== Neurexophilin-1 (Nxph1) in Mus musculus ==

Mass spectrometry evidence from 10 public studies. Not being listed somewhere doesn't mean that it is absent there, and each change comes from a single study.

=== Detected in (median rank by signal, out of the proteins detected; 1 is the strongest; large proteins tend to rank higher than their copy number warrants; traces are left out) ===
* cerebrospinal fluid — no. 430 of 1900 (4 studies, 240 to 590)
* thalamus — no. 5700 of 8800 (1 study)
* primary neurons — no. 5900 of 9200 (1 study)
* brain — no. 6900 of 9900 (1 study)

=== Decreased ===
* cerebrospinal fluid of mice; A30P alpha-synuclein transgenic vs wild type, at 18 months of age: 2-fold (n=6)
* hippocampus of 10-week-old male mice; CMTR1 conditional knockout (Emx1-Cre) vs wild type: 1.3-fold (n=4)

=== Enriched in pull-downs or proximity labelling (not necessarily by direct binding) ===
* BioID streptavidin pull-downs from cultured mouse cortical neurons; NRXN1 BioID pull-down vs luciferase BioID control: 2.6-fold (n=3)
* primary hippocampal neurons from wild-type neonatal mice cultured to DIV12, biotinylated by antibody-guided proximity labeling; anti-IgLON5 antibody-induced IgLON5 cluster proximity labeling vs control IgG labeling: quantified only in anti-IgLON5 (n=4)